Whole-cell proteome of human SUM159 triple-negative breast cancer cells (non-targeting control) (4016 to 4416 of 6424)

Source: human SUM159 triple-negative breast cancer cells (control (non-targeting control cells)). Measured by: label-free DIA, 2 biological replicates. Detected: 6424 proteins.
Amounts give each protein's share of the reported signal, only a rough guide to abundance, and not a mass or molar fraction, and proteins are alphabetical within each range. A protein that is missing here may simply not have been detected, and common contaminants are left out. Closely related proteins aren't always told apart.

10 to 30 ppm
  ABHD5, 1-acylglycerol-3-phosphate O-acyltransferase ABHD5
  ACAT2, Acetyl-CoA acetyltransferase, cytosolic
  ACOX3, Peroxisomal acyl-coenzyme A oxidase 3
  ACSF3, Malonate--CoA ligase ACSF3, mitochondrial
  ACTR3B, Actin-related protein 3B
  ADARB1, Double-stranded RNA-specific editase 1
  ADD2, Beta-adducin
  ADGRL2, Adhesion G protein-coupled receptor L2
  AEBP2, Zinc finger protein AEBP2
  AGPAT3, 1-acyl-sn-glycerol-3-phosphate acyltransferase gamma
  AGRN, Agrin
  ALG5, Dolichyl-phosphate beta-glucosyltransferase
  AMBRA1, Activating molecule in BECN1-regulated autophagy protein 1
  AP2S1, AP-2 complex subunit sigma
  APEX2, DNA-(apurinic or apyrimidinic site) endonuclease 2
  ARB2A, Cotranscriptional regulator ARB2A
  ARFGAP1, ADP-ribosylation factor GTPase-activating protein 1
  ARHGAP5, Rho GTPase-activating protein 5
  ARHGEF28, Rho guanine nucleotide exchange factor 28
  ARL1, ADP-ribosylation factor-like protein 1
  ARNT, Aryl hydrocarbon receptor nuclear translocator
  ARRB2, Beta-arrestin-2
  ARSB, Arylsulfatase B
  ASDURF, ASNSD1 upstream open reading frame protein
  ATAT1, Alpha-tubulin N-acetyltransferase 1
  ATE1, Arginyl-tRNA--protein transferase 1
  ATN1, Atrophin-1
  ATRIP, ATR-interacting protein
  AUH, Methylglutaconyl-CoA hydratase, mitochondrial
  AURKA, Aurora kinase A
  AVEN, Cell death regulator Aven
  AVL9, Late secretory pathway protein AVL9 homolog
  BAZ2A, Bromodomain adjacent to zinc finger domain protein 2A
  BCKDHA, 2-oxoisovalerate dehydrogenase subunit alpha, mitochondrial
  BCL2L12, Bcl-2-like protein 12
  BECN1, Beclin-1
  BEND3, BEN domain-containing protein 3
  BIRC2, Baculoviral IAP repeat-containing protein 2
  BIRC5, Baculoviral IAP repeat-containing protein 5
  BMP2K, BMP-2-inducible protein kinase
  BRD1, Bromodomain-containing protein 1
  BRWD1, Bromodomain and WD repeat-containing protein 1
  BUB1B, Mitotic checkpoint serine/threonine-protein kinase BUB1 beta
  CARD6, Caspase recruitment domain-containing protein 6
  CBFB, Core-binding factor subunit beta
  CCBE1, Collagen and calcium-binding EGF domain-containing protein 1
  CCDC59, Thyroid transcription factor 1-associated protein 26
  CCDC9B, Coiled-coil domain-containing protein 9B
  CD320, CD320 antigen
  CDAN1, Codanin-1
  CDC26, Anaphase-promoting complex subunit CDC26
  CDK16, Cyclin-dependent kinase 16
  CDK7, Cyclin-dependent kinase 7
  CENPH, Centromere protein H
  CENPK, Centromere protein K
  CEP44, Centrosomal protein of 44 kDa
  CEP78, Centrosomal protein of 78 kDa
  CEP85, Centrosomal protein of 85 kDa
  CHD9, Chromodomain-helicase-DNA-binding protein 9
  CHEK1, Serine/threonine-protein kinase Chk1
  CHPF, Chondroitin sulfate synthase 2
  CKS2, Cyclin-dependent kinases regulatory subunit 2
  CLCC1, Chloride channel CLIC-like protein 1
  CLEC16A, Protein CLEC16A
  CLK2, Dual specificity protein kinase CLK2
  CMBL, Carboxymethylenebutenolidase homolog
  CMC4, Cx9C motif-containing protein 4
  CMTR2, Cap-specific mRNA (nucleoside-2'-O-)-methyltransferase 2
  COL16A1, Collagen alpha-1(XVI) chain
  COL4A6, Collagen alpha-6(IV) chain
  COMMD1, COMM domain-containing protein 1
  COMMD8, COMM domain-containing protein 8
  CRTC3, CREB-regulated transcription coactivator 3
  CTCF, Transcriptional repressor CTCF
  CTU2, Cytoplasmic tRNA 2-thiolation protein 2
  CUL5, Cullin-5
  CYB5R1, NADH-cytochrome b5 reductase 1
  DCAF7, DDB1- and CUL4-associated factor 7
  DDAH2, Putative hydrolase DDAH2
  DDX11L8, Putative ATP-dependent DNA helicase DDX11-like protein 8
  DHRS11, Dehydrogenase/reductase SDR family member 11
  DHX34, Probable ATP-dependent RNA helicase DHX34
  DHX40, Probable ATP-dependent RNA helicase DHX40
  DICER1, Endoribonuclease Dicer
  DIPK2A, Divergent protein kinase domain 2A
  DPYD, Dihydropyrimidine dehydrogenase [NADP(+)]
  DPYSL3, Dihydropyrimidinase-related protein 3
  DTL, Denticleless protein homolog
  DTNBP1, Dysbindin
  DYM, Dymeclin
  ECSIT, Evolutionarily conserved signaling intermediate in Toll pathway, mitochondrial
  ELL, RNA polymerase II elongation factor ELL
  ELL2, RNA polymerase II elongation factor ELL2
  EPHX2, Bifunctional epoxide hydrolase 2
  ERMP1, Endoplasmic reticulum metallopeptidase 1
  EYA3, Protein phosphatase EYA3
  F8A1, 40-kDa huntingtin-associated protein
  FAM107B, Protein FAM107B
  FAM111B, Serine protease FAM111B
  FBLN1, Fibulin-1
  FBXO38, F-box only protein 38
  FBXW11, F-box/WD repeat-containing protein 11
  FDXR, NADPH:adrenodoxin oxidoreductase, mitochondrial
  FIG4, Polyphosphoinositide phosphatase
  FKBP8, Peptidyl-prolyl cis-trans isomerase FKBP8
  FOXRED2, FAD-dependent oxidoreductase domain-containing protein 2
  FUCA1, Tissue alpha-L-fucosidase
  GALNT7, N-acetylgalactosaminyltransferase 7
  GAS2L1, GAS2-like protein 1
  GCC1, GRIP and coiled-coil domain-containing protein 1
  GCFC2, Intron Large complex component GCFC2
  GFER, FAD-linked sulfhydryl oxidase ALR
  GGCX, Vitamin K-dependent gamma-carboxylase
  GGNBP2, Gametogenetin-binding protein 2
  GINS3, DNA replication complex GINS protein PSF3
  GIT2, ARF GTPase-activating protein GIT2
  GLRX5, Glutaredoxin-related protein 5, mitochondrial
  GNA12, Guanine nucleotide-binding protein subunit alpha-12
  GNB2, Guanine nucleotide-binding protein G(I)/G(S)/G(T) subunit beta-2
  GOLPH3L, Golgi phosphoprotein 3-like
  GORASP2, Golgi reassembly-stacking protein 2
  GPR89A/GPR89B, Golgi pH regulator A
  GTPBP10, GTP-binding protein 10
  HDAC4, Histone deacetylase 4
  HDAC6, Protein deacetylase HDAC6
  HDAC8, Histone deacetylase 8
  HDHD2, Haloacid dehalogenase-like hydrolase domain-containing protein 2
  HDHD5, Haloacid dehalogenase-like hydrolase domain-containing 5
  HERC2, E3 ubiquitin-protein ligase HERC2
  HPS3, BLOC-2 complex member HPS3
  IBA57, Iron-sulfur cluster assembly factor IBA57, mitochondrial
  ICE1, Little elongation complex subunit 1
  INPP5F, Phosphatidylinositide phosphatase SAC2
  INTS14, Integrator complex subunit 14
  IRF3, Interferon regulatory factor 3
  ITFG2, KICSTOR complex protein ITFG2
  ITGAV, Integrin alpha-V
  ITGB5, Integrin beta-5
  ITPKC, Inositol-trisphosphate 3-kinase C
  ITPR3, Inositol 1,4,5-trisphosphate-gated calcium channel ITPR3
  IWS1, Protein IWS1 homolog
  JADE1, Protein Jade-1
  JMJD1C, Probable JmjC domain-containing histone demethylation protein 2C
  JUN, Transcription factor Jun
  KANSL1, KAT8 regulatory NSL complex subunit 1
  KCNAB2, Voltage-gated potassium channel subunit beta-2
  KCTD9, BTB/POZ domain-containing protein KCTD9
  KDM2B, Lysine-specific demethylase 2B
  KDM3A, Lysine-specific demethylase 3A
  KIAA1143, Uncharacterized protein KIAA1143
  KIAA2013, Uncharacterized protein KIAA2013
  KIF15, Kinesin-like protein KIF15
  KIFBP, KIF-binding protein
  KLHL26, Kelch-like protein 26
  L1RE1, LINE-1 retrotransposable element ORF1 protein
  LAMC1, Laminin subunit gamma-1
  LANCL2, LanC-like protein 2
  LARP6, La-related protein 6
  LATS1, Serine/threonine-protein kinase LATS1
  LEF1, Lymphoid enhancer-binding factor 1
  LETM1, Mitochondrial proton/calcium exchanger protein
  LIG4, DNA ligase 4
  LPIN3, Phosphatidate phosphatase LPIN3
  LRPAP1, Alpha-2-macroglobulin receptor-associated protein
  LSM12, Protein LSM12
  LYN, Tyrosine-protein kinase Lyn
  MALT1, Mucosa-associated lymphoid tissue lymphoma translocation protein 1
  MAN1B1, Endoplasmic reticulum mannosyl-oligosaccharide 1,2-alpha-mannosidase
  MAN2A1, Alpha-mannosidase 2
  MANBA, Beta-mannosidase
  MAP3K2, Mitogen-activated protein kinase kinase kinase 2
  MAP3K4, Mitogen-activated protein kinase kinase kinase 4
  MAP4K4, Mitogen-activated protein kinase kinase kinase kinase 4
  MAP4K5, Mitogen-activated protein kinase kinase kinase kinase 5
  MAPK8, Mitogen-activated protein kinase 8
  MAPKAPK2, MAP kinase-activated protein kinase 2
  MAPT, Microtubule-associated protein tau
  MARF1, Meiosis regulator and mRNA stability factor 1
  MBIP, MAP3K12-binding inhibitory protein 1
  MED13, Mediator of RNA polymerase II transcription subunit 13
  MEIS1, Homeobox protein Meis1
  MFGE8, Lactadherin
  MFN1, Mitofusin-1
  MIPEP, Mitochondrial intermediate peptidase
  MIS18A, Protein Mis18-alpha
  MITD1, MIT domain-containing protein 1
  MKI67, Proliferation marker protein Ki-67
  MLKL, Mixed lineage kinase domain-like protein
  MLST8, Target of rapamycin complex subunit LST8
  MOCS2, Molybdopterin synthase catalytic subunit
  MORF4L2, Mortality factor 4-like protein 2
  MPDZ, Multiple PDZ domain protein
  MPZL1, Myelin protein zero-like protein 1
  MSANTD2, Myb/SANT-like DNA-binding domain-containing protein 2
  MTERF3, Transcription termination factor 3, mitochondrial
  MTMR12, Myotubularin-related protein 12
  NAA80, N-alpha-acetyltransferase 80
  NAAA, N-acylethanolamine-hydrolyzing acid amidase
  NAGLU, Alpha-N-acetylglucosaminidase
  NCOA6, Nuclear receptor coactivator 6
  NCR3LG1, Natural cytotoxicity triggering receptor 3 ligand 1
  NDUFA7, NADH dehydrogenase [ubiquinone] 1 alpha subcomplex subunit 7
  NDUFAF5, Arginine-hydroxylase NDUFAF5, mitochondrial
  NDUFS2, NADH dehydrogenase [ubiquinone] iron-sulfur protein 2, mitochondrial
  NEIL2, Endonuclease 8-like 2
  NEU1, Sialidase-1
  NFX1, Transcriptional repressor NF-X1
  NFYC, Nuclear transcription factor Y subunit gamma
  NHSL1, NHS-like protein 1
  NIPSNAP3A, Protein NipSnap homolog 3A
  NOM1, Nucleolar MIF4G domain-containing protein 1
  NOP10, H/ACA ribonucleoprotein complex subunit 3
  NOP16, Nucleolar protein 16
  NPC1, NPC intracellular cholesterol transporter 1
  NR2F2, COUP transcription factor 2
  NRBF2, Nuclear receptor-binding factor 2
  NRCAM, Neuronal cell adhesion molecule
  NRDE2, Nuclear exosome regulator NRDE2
  NSL1, Kinetochore-associated protein NSL1 homolog
  NUSAP1, Nucleolar and spindle-associated protein 1
  OCIAD1, OCIA domain-containing protein 1
  OXR1, Oxidation resistance protein 1
  P4HTM, Transmembrane prolyl 4-hydroxylase
  PACS1, Phosphofurin acidic cluster sorting protein 1
  PALS1, Protein PALS1
  PAN2, PAN2-PAN3 deadenylation complex catalytic subunit PAN2
  PARP14, Protein mono-ADP-ribosyltransferase PARP14
  PARVB, Beta-parvin
  PDE6D, Retinal rod rhodopsin-sensitive cGMP 3',5'-cyclic phosphodiesterase subunit delta
  PDF, Peptide deformylase, mitochondrial
  PDLIM3, PDZ and LIM domain protein 3
  PDPK1, 3-phosphoinositide-dependent protein kinase 1
  PEAK1, Inactive tyrosine-protein kinase PEAK1
  PEX1, Peroxisomal ATPase PEX1
  PHF8, Histone lysine demethylase PHF8
  PHKA1, Phosphorylase b kinase regulatory subunit alpha, skeletal muscle isoform
  PHYH, Phytanoyl-CoA dioxygenase, peroxisomal
  PIAS2, E3 SUMO-protein ligase PIAS2
  PIGG, GPI ethanolamine phosphate transferase 2, catalytic subunit
  PINX1, PIN2/TERF1-interacting telomerase inhibitor 1
  PITPNM1, Membrane-associated phosphatidylinositol transfer protein 1
  PLA2G15, Lysosomal phospholipase A and acyltransferase
  PLAT, Tissue-type plasminogen activator
  PLEKHM2, Pleckstrin homology domain-containing family M member 2
  PLK1, Serine/threonine-protein kinase PLK1
  PPP1R2, Protein phosphatase inhibitor 2
  PPP1R21, Protein phosphatase 1 regulatory subunit 21
  PPP2R1B, Serine/threonine-protein phosphatase 2A 65 kDa regulatory subunit A beta isoform
  PRC1, Protein regulator of cytokinesis 1
  PSMD10, 26S proteasome non-ATPase regulatory subunit 10
  PTCD1, Pentatricopeptide repeat-containing protein 1, mitochondrial
  PTEN, Phosphatidylinositol 3,4,5-trisphosphate 3-phosphatase and dual-specificity protein phosphatase PTEN
  PTER, N-acetyltaurine hydrolase
  PTGR3, Prostaglandin reductase 3
  PTK2B, Protein-tyrosine kinase 2-beta
  PTP4A2, Protein tyrosine phosphatase type IVA 2
  PYM1, Partner of Y14 and mago
  PYROXD1, Pyridine nucleotide-disulfide oxidoreductase domain-containing protein 1
  RAB12, Ras-related protein Rab-12
  RAB23, Ras-related protein Rab-23
  RALA/RALB, Ras-related protein Ral-A
  RAMAC, RNA guanine-N7 methyltransferase activating subunit
  RANBP6, Ran-binding protein 6
  RAP2B, Ras-related protein Rap-2b
  RAPGEF6, Rap guanine nucleotide exchange factor 6
  RC3H2, Roquin-2
  REL, Proto-oncogene c-Rel
  RETSAT, All-trans-retinol 13,14-reductase
  RGPD5, RANBP2-like and GRIP domain-containing protein 5/6
  RICTOR, Rapamycin-insensitive companion of mTOR
  RLF, Zinc finger protein Rlf
  RNF123, E3 ubiquitin-protein ligase RNF123
  RNF138, E3 ubiquitin-protein ligase RNF138
  RNF2, E3 ubiquitin-protein ligase RING2
  RNF214, RING finger protein 214
  ROR1, Inactive tyrosine-protein kinase transmembrane receptor ROR1
  RPP21, Ribonuclease P protein subunit p21
  RPS6KB1, Ribosomal protein S6 kinase beta-1
  RRAS, Ras-related protein R-Ras
  RRP36, Ribosomal RNA processing protein 36 homolog
  RUFY2, RUN and FYVE domain-containing protein 2
  RUSF1, RUS family member 1
  SAMD9, Sterile alpha motif domain-containing protein 9
  SCAF4, SR-related and CTD-associated factor 4
  SCRN1, Secernin-1
  SCRN3, Secernin-3
  SDCBP, Syntenin-1
  SDE2, Splicing regulator SDE2
  SGSH, N-sulphoglucosamine sulphohydrolase
  SIL1, Nucleotide exchange factor SIL1
  SIN3B, Paired amphipathic helix protein Sin3b
  SLC12A9, Solute carrier family 12 member 9
  SLC30A5, Proton-coupled zinc antiporter SLC30A5
  SLC35E1, Solute carrier family 35 member E1
  SLC44A1, Choline transporter-like protein 1
  SLIT2, Slit homolog 2 protein
  SMAD3, Mothers against decapentaplegic homolog 3
  SMARCD3, SWI/SNF-related matrix-associated actin-dependent regulator of chromatin subfamily D member 3
  SMTN, Smoothelin
  SNF8, Vacuolar-sorting protein SNF8
  SOD1, Superoxide dismutase [Cu-Zn]
  SPDL1, Protein Spindly
  SPINDOC, Spindlin interactor and repressor of chromatin-binding protein
  SRP19, Signal recognition particle 19 kDa protein
  STK35, Serine/threonine-protein kinase 35
  STOML2, Stomatin-like protein 2, mitochondrial
  STX16, Syntaxin-16
  STX18, Syntaxin-18
  SUDS3, Sin3 histone deacetylase corepressor complex component SDS3
  SUN2, SUN domain-containing protein 2
  SYNJ2BP, Synaptojanin-2-binding protein
  SZT2, KICSTOR complex protein SZT2
  TADA2B, Transcriptional adapter 2-beta
  TAF1B, TATA box-binding protein-associated factor RNA polymerase I subunit B
  TAF1D, TATA box-binding protein-associated factor RNA polymerase I subunit D
  TAGLN, Transgelin
  TANC1, Protein TANC1
  TANGO6, Transport and Golgi organization protein 6 homolog
  TANK, TRAF family member-associated NF-kappa-B activator
  TARBP2, RISC-loading complex subunit TARBP2
  TBC1D10B, TBC1 domain family member 10B
  TBC1D24, TBC1 domain family member 24
  TBK1, Serine/threonine-protein kinase TBK1
  TCF25, Ribosome quality control complex subunit TCF25
  TDP1, Tyrosyl-DNA phosphodiesterase 1
  TGFBRAP1, Transforming growth factor-beta receptor-associated protein 1
  TGOLN2, Trans-Golgi network integral membrane protein 2
  THEM4, Acyl-coenzyme A thioesterase THEM4
  THTPA, Thiamine-triphosphatase
  TIMP1, Metalloproteinase inhibitor 1
  TKFC, Triokinase/FMN cyclase
  TLK1, Serine/threonine-protein kinase tousled-like 1
  TMED8, Protein TMED8
  TMEM168, Transmembrane protein 168
  TMEM205, Transmembrane protein 205
  TMTC3, Protein O-mannosyl-transferase TMTC3
  TMX3, Protein disulfide-isomerase TMX3
  TNS2, Tensin-2
  TOMM70, Mitochondrial import receptor subunit TOM70
  TOR1B, Torsin-1B
  TP53BP2, Apoptosis-stimulating of p53 protein 2
  TP73, Tumor protein p73
  TRAF6, TNF receptor-associated factor 6
  TRAPPC1, Trafficking protein particle complex subunit 1
  TRMT11, tRNA (guanine(10)-N(2))-methyltransferase TRMT11
  TRMU, Mitochondrial tRNA-specific 2-thiouridylase 1
  TRUB2, Pseudouridylate synthase TRUB2, mitochondrial
  TTC13, Tetratricopeptide repeat protein 13
  TTC14, Tetratricopeptide repeat protein 14
  TTC21B, Tetratricopeptide repeat protein 21B
  TTC28, Tetratricopeptide repeat protein 28
  TTI2, TELO2-interacting protein 2
  TTL, Tubulin--tyrosine ligase
  TUT4, Terminal uridylyltransferase 4
  TYW5, tRNA wybutosine-synthesizing protein 5
  UBE2L6, Ubiquitin/ISG15-conjugating enzyme E2 L6
  UBR3, E3 ubiquitin-protein ligase UBR3
  UBXN6, UBX domain-containing protein 6
  USP28, Ubiquitin carboxyl-terminal hydrolase 28
  USP34, Ubiquitin carboxyl-terminal hydrolase 34
  VAC14, Protein VAC14 homolog
  VAMP7, Vesicle-associated membrane protein 7
  VEZF1, Vascular endothelial zinc finger 1
  VIPAS39, Spermatogenesis-defective protein 39 homolog
  VPS13B, Intermembrane lipid transfer protein VPS13B
  VPS36, Vacuolar protein-sorting-associated protein 36
  VPS37B, Vacuolar protein sorting-associated protein 37B
  VPS39, Vam6/Vps39-like protein
  VPS8, Vacuolar protein sorting-associated protein 8 homolog
  WARS2, Tryptophan--tRNA ligase, mitochondrial
  WDR45, WD repeat domain phosphoinositide-interacting protein 4
  WDR47, WD repeat-containing protein 47
  WDR48, WD repeat-containing protein 48
  WDR55, WD repeat-containing protein 55
  WDR76, WD repeat-containing protein 76
  WDR81, WD repeat-containing protein 81
  WLS, Protein wntless homolog
  XDH, Xanthine dehydrogenase/oxidase
  XPC, DNA repair protein complementing XP-C cells
  XYLT2, Xylosyltransferase 2
  YAE1, Protein YAE1 homolog
  YARS2, Tyrosine--tRNA ligase, mitochondrial
  YBX1, Y-box-binding protein 1
  YES1, Tyrosine-protein kinase Yes
  ZBTB10, Zinc finger and BTB domain-containing protein 10
  ZC3HAV1L, Zinc finger CCCH-type antiviral protein 1-like
  ZFTRAF1, Zinc finger TRAF-type-containing protein 1
  ZGPAT, Zinc finger CCCH-type with G patch domain-containing protein
  ZHX3, Zinc fingers and homeoboxes protein 3
  ZMYM2, Zinc finger MYM-type protein 2
  ZMYM4, Zinc finger MYM-type protein 4
  ZMYND11, Zinc finger MYND domain-containing protein 11
  ZNF143, Zinc finger protein 143
  ZNF281, Zinc finger protein 281
  ZNF384, Zinc finger protein 384
  ZNF574, Zinc finger protein 574
  ZNF644, Zinc finger protein 644
  ZNF830, Zinc finger protein 830
  ZNFX1, NFX1-type zinc finger-containing protein 1
  ZNHIT3, Zinc finger HIT domain-containing protein 3
  ZRSR2P1/ZRSR2, U2 small nuclear ribonucleoprotein auxiliary factor 35 kDa subunit-related protein 1